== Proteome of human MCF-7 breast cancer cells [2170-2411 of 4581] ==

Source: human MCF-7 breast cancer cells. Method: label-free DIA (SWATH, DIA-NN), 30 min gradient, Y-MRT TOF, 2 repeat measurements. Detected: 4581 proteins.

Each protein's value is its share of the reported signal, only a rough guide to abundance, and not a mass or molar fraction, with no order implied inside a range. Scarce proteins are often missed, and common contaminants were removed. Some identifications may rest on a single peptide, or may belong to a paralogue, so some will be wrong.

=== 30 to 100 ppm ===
Symbol	Protein
AASDHPPT	L-aminoadipate-semialdehyde dehydrogenase-phosphopantetheinyl transferase
ABRAXAS2	BRISC complex subunit Abraxas 2
ACACA	Acetyl-CoA carboxylase 1
ACSL3	Fatty acid CoA ligase Acsl3
ACYP1	Acylphosphatase-1
AGO2	Protein argonaute-2
AGPAT5	1-acyl-sn-glycerol-3-phosphate acyltransferase epsilon
AKAP1	A-kinase anchor protein 1, mitochondrial
ANO10	Anoctamin-10
AP1M1	AP-1 complex subunit mu-1
AQR	RNA helicase aquarius
ARAP1	Arf-GAP with Rho-GAP domain, ANK repeat and PH domain-containing protein 1
ARFIP1	Arfaptin-1
ARFIP2	Arfaptin-2
ARL6IP1	ADP-ribosylation factor-like protein 6-interacting protein 1
ASMTL	Probable bifunctional dTTP/UTP pyrophosphatase/methyltransferase protein
ATP2B1	Plasma membrane calcium-transporting ATPase 1
ATP6V1C1	V-type proton ATPase subunit C 1
ATP6V1D	V-type proton ATPase subunit D
BCKDHA	2-oxoisovalerate dehydrogenase subunit alpha, mitochondrial
BCKDK	Branched-chain alpha-ketoacid dehydrogenase kinase
BNIP1	Vesicle transport protein SEC20
BRAT1	Integrator complex assembly factor BRAT1
BRIP1	Fanconi anemia group J protein
C5orf22	UPF0489 protein C5orf22
C8orf82	UPF0598 protein C8orf82
CAB39	Calcium-binding protein 39
CALU	Calumenin
CAMK2G	Calcium/calmodulin-dependent protein kinase type II subunit gamma
CASP7	Caspase-7
CBX1	Chromobox protein homolog 1
CC2D1A	Coiled-coil and C2 domain-containing protein 1A
CCDC22	Coiled-coil domain-containing protein 22
CD276	CD276 antigen
CD2AP	CD2-associated protein
CDK4	Cyclin-dependent kinase 4
CGGBP1	CGG triplet repeat-binding protein 1
CHAMP1	Chromosome alignment-maintaining phosphoprotein 1
CHTOP	Chromatin target of PRMT1 protein
CLCC1	Chloride channel CLIC-like protein 1
CLIC4	Chloride intracellular channel protein 4
CLP1	Polyribonucleotide 5'-hydroxyl-kinase Clp1
CLPTM1L	Lipid scramblase CLPTM1L
CMAS	N-acylneuraminate cytidylyltransferase
CNBP	CCHC-type zinc finger nucleic acid binding protein
CNIH4	Protein cornichon homolog 4
CNOT9	CCR4-NOT transcription complex subunit 9
COG3	Conserved oligomeric Golgi complex subunit 3
COG8	Conserved oligomeric Golgi complex subunit 8
COPS6	COP9 signalosome complex subunit 6
DCAF13	DDB1- and CUL4-associated factor 13
DCPS	m7GpppX diphosphatase
DDB2	DNA damage-binding protein 2
DDI2	Protein DDI1 homolog 2
DDX10	Probable ATP-dependent RNA helicase DDX10
DDX56	Probable ATP-dependent RNA helicase DDX56
DHRS4	Dehydrogenase/reductase SDR family member 4
DHX36	ATP-dependent DNA/RNA helicase DHX36
DIABLO	Diablo IAP-binding mitochondrial protein
DNLZ	DNL-type zinc finger protein
DRG2	Developmentally-regulated GTP-binding protein 2
DUSP23	Dual specificity protein phosphatase 23
EDC4	Enhancer of mRNA-decapping protein 4
ELP2	Elongator complex protein 2
EMC4	ER membrane protein complex subunit 4
EMC6	ER membrane protein complex subunit 6
EML2	Echinoderm microtubule-associated protein-like 2
EML4	Echinoderm microtubule-associated protein-like 4
ENAH	Protein enabled homolog
EPHX1	Epoxide hydrolase 1
FAHD1	Oxaloacetate tautomerase FAHD1, mitochondrial
FAM98B	Protein FAM98B
G6PC3	Glucose-6-phosphatase 3
GBE1	1,4-alpha-glucan-branching enzyme
GCC1	GRIP and coiled-coil domain-containing protein 1
GGA1	ADP-ribosylation factor-binding protein GGA1
GLS	Glutaminase kidney isoform, mitochondrial
GMPPA	Mannose-1-phosphate guanylyltransferase regulatory subunit alpha
GNL2	Nucleolar GTP-binding protein 2
GOLGA2	Golgin subfamily A member 2
GPR89A/GPR89B	Golgi pH regulator A
GYG1	Glycogenin-1
GYS1	Glycogen [starch] synthase, muscle
HDGFL2	Hepatoma-derived growth factor-related protein 2
HDHD3	Haloacid dehalogenase-like hydrolase domain-containing protein 3
HEBP2	Heme-binding protein 2
HERC4	Probable E3 ubiquitin-protein ligase HERC4
HEXIM1	Protein HEXIM1
HSD17B12	Very-long-chain 3-oxoacyl-CoA reductase
HTT	Huntingtin
IMPACT	Protein IMPACT
INF2	Inverted formin-2
ISCU	Iron-sulfur cluster assembly enzyme ISCU
JMJD6	Bifunctional arginine demethylase and lysyl-hydroxylase JMJD6
KIF22	Kinesin-like protein KIF22
KIF2A	Kinesin-like protein KIF2A
KIFBP	KIF-binding protein
KPNA7	Importin subunit alpha-8
LARP4	La-related protein 4
LAS1L	Ribosomal biogenesis protein LAS1L
LBR	Delta(14)-sterol reductase LBR
LSG1	Large subunit GTPase 1 homolog
LSM14B	Protein LSM14 homolog B
LSS	Lanosterol synthase
MAK16	Protein MAK16 homolog
MAPK14	Mitogen-activated protein kinase 14
MEAF6	Chromatin modification-related protein MEAF6
METTL3	N(6)-adenosine-methyltransferase catalytic subunit METTL3
MGST2	Microsomal glutathione S-transferase 2
MMS19	MMS19 nucleotide excision repair protein homolog
MMTAG2	Multiple myeloma tumor-associated protein 2
MON2	Protein MON2 homolog
MRPL10	Large ribosomal subunit protein uL10m
MRPL40	Large ribosomal subunit protein mL40
MRPL42	Large ribosomal subunit protein mL42
MRPS26	Small ribosomal subunit protein mS26
MRPS6	Small ribosomal subunit protein bS6m
MSI2	RNA-binding protein Musashi homolog 2
MSRB2	Methionine-R-sulfoxide reductase B2, mitochondrial
MT-ND1	NADH-ubiquinone oxidoreductase chain 1
MTX1	Metaxin-1
NAA20	N-alpha-acetyltransferase 20
NAB2	NGFI-A-binding protein 2
NAGLU	Alpha-N-acetylglucosaminidase
NCAPH	Condensin complex subunit 2
NDUFB5	NADH dehydrogenase [ubiquinone] 1 beta subcomplex subunit 5, mitochondrial
NELFB	Negative elongation factor B
NFIB	Nuclear factor 1 B-type
NMD3	60S ribosomal export protein NMD3
NOP53	Ribosome biogenesis protein NOP53
NOSIP	Nitric oxide synthase-interacting protein
NPLOC4	Nuclear protein localization protein 4 homolog
NUBP2	Cytosolic Fe-S cluster assembly factor NUBP2
NUCB1	Nucleobindin-1
NUDT1	Oxidized purine nucleoside triphosphate hydrolase
NUFIP2	FMR1-interacting protein NUFIP2
NUP35	Nucleoporin NUP35
OGFR	Opioid growth factor receptor
OSBP	Oxysterol-binding protein 1
OTUD6B	Deubiquitinase OTUD6B
PCBD2	Pterin-4-alpha-carbinolamine dehydratase 2
PDHX	Pyruvate dehydrogenase protein X component, mitochondrial
PDK3	[Pyruvate dehydrogenase (acetyl-transferring)] kinase isozyme 3, mitochondrial
PDLIM5	PDZ and LIM domain protein 5
PDLIM7	PDZ and LIM domain protein 7
PGM2	Phosphopentomutase
PICALM	Phosphatidylinositol-binding clathrin assembly protein
PIEZO1	Piezo-type mechanosensitive ion channel component 1
PIGK	GPI-anchor transamidase
PIN1	Peptidyl-prolyl cis-trans isomerase NIMA-interacting 1
PKMYT1	Membrane-associated tyrosine- and threonine-specific cdc2-inhibitory kinase
PLGRKT	Plasminogen receptor (KT)
PLS1	Plastin-1
PNPO	Pyridoxine-5'-phosphate oxidase
POLR2H	DNA-directed RNA polymerases I, II, and III subunit RPABC3
PPCS	Phosphopantothenate--cysteine ligase
PPP6R3	Serine/threonine-protein phosphatase 6 regulatory subunit 3
PRAF2	PRA1 family protein 2
PRIM1	DNA primase small subunit
PRKAR1A	cAMP-dependent protein kinase type I-alpha regulatory subunit
PRORP	Mitochondrial ribonuclease P catalytic subunit
PRUNE1	Exopolyphosphatase PRUNE1
PSAP	Prosaposin
PSIP1	PC4 and SFRS1-interacting protein
PTGR3	Prostaglandin reductase 3
PTK2	Focal adhesion kinase 1
PUM3	Pumilio homolog 3
PWWP4	Putative PWWP domain-containing DNA repair factor 4
QDPR	Dihydropteridine reductase
QTRT1	Queuine tRNA-ribosyltransferase catalytic subunit 1
RAB35	Ras-related protein Rab-35
RABAC1	Prenylated Rab acceptor protein 1
RABGGTB	Geranylgeranyl transferase type-2 subunit beta
RAP1GDS1	Rap1 GTPase-GDP dissociation stimulator 1
RBM12B	RNA-binding protein 12B
RBM22	Pre-mRNA-splicing factor RBM22
RELA	Transcription factor p65
RHEB	GTP-binding protein Rheb
RHOB	Rho-related GTP-binding protein RhoB
RPF2	Ribosome production factor 2 homolog
RPP25	Ribonuclease P protein subunit p25
RPP38	Ribonuclease P protein subunit p38
RPS6KA3	Ribosomal protein S6 kinase alpha-3
RRAS	Ras-related protein R-Ras
RRP1	Ribosomal RNA processing protein 1 homolog A
RRS1	Ribosome biogenesis regulatory protein homolog
SCYL1	N-terminal kinase-like protein
SDHC	Succinate dehydrogenase cytochrome b560 subunit, mitochondrial
SDSL	Serine dehydratase-like
SEC23IP	SEC23-interacting protein
SH3GL1	Endophilin-A2
SIN3A	Paired amphipathic helix protein Sin3a
SLC25A40	Mitochondrial glutathione transporter SLC25A40
SLC29A1	Equilibrative nucleoside transporter 1
SLC4A1AP	Kanadaptin
SMARCC2	SWI/SNF complex subunit SMARCC2
SMARCE1	SWI/SNF-related matrix-associated actin-dependent regulator of chromatin subfamily E member 1
SMPD4	Sphingomyelin phosphodiesterase 4
SMYD5	Protein-lysine N-trimethyltransferase SMYD5
SORT1	Sortilin
SPOUT1	28S rRNA (uridine-N(3))-methyltransferase
SPRYD4	SPRY domain-containing protein 4
SPTLC1	Serine palmitoyltransferase 1
SQOR	Sulfide:quinone oxidoreductase, mitochondrial
SRP19	Signal recognition particle 19 kDa protein
SRPRA	Signal recognition particle receptor subunit alpha
SRRM1	Serine/arginine repetitive matrix protein 1
STK24	Serine/threonine-protein kinase 24
STX4	Syntaxin-4
SUPT4H1	Transcription elongation factor SPT4
SUPT5H	Transcription elongation factor SPT5
SUPV3L1	ATP-dependent RNA helicase SUPV3L1, mitochondrial
SURF2	Surfeit locus protein 2
SYMPK	Symplekin
TAMM41	Phosphatidate cytidylyltransferase, mitochondrial
TBC1D15	TBC1 domain family member 15
TBCC	Tubulin-specific chaperone C
TBL2	Transducin beta-like protein 2
TIPRL	TIP41-like protein
TMED7	Transmembrane emp24 domain-containing protein 7
TMEM14C	Transmembrane protein 14C
TMEM160	Transmembrane protein 160
TMEM263	Transmembrane protein 263
TOMM5	Mitochondrial import receptor subunit TOM5 homolog
TRAPPC5	Trafficking protein particle complex subunit 5
TRPM4	Transient receptor potential cation channel subfamily M member 4
TRUB1	Pseudouridylate synthase TRUB1
TTC39A	Tetratricopeptide repeat protein 39A
TUSC3	Dolichyl-diphosphooligosaccharide--protein glycosyltransferase subunit TUSC3
TXLNG	Gamma-taxilin
TXNIP	Thioredoxin-interacting protein
UBE2Z	Ubiquitin-conjugating enzyme E2 Z
UBE3A	Ubiquitin-protein ligase E3A
UGDH	UDP-glucose 6-dehydrogenase
WDR12	Ribosome biogenesis protein WDR12
WDR3	WD repeat-containing protein 3
WDR33	pre-mRNA 3' end processing protein WDR33
WIZ	Protein Wiz
YIPF5	Protein YIPF5
YLPM1	YLP motif-containing protein 1
ZBTB7A	Zinc finger and BTB domain-containing protein 7A
ZNF346	Zinc finger protein 346